**GOSR2 – Uncharacterized protein, Bos taurus**

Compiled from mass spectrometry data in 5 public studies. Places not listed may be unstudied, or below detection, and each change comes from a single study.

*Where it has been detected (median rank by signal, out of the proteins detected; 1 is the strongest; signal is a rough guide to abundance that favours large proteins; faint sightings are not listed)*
- embryo [no. 710 of 1700 (1 study)]
- testis [no. 1300 of 4400 (1 study)]
- 8-12 cell embryo [no. 820 of 1600 (1 study)]
- blastocyst [no. 1100 of 2000 (1 study)]
- 4-6 cell embryo [no. 1000 of 1600 (1 study)]
- anterior pituitary [no. 1800 of 3800 (1 study)]
- granulosa cells [no. 2200 of 4100 (1 study)]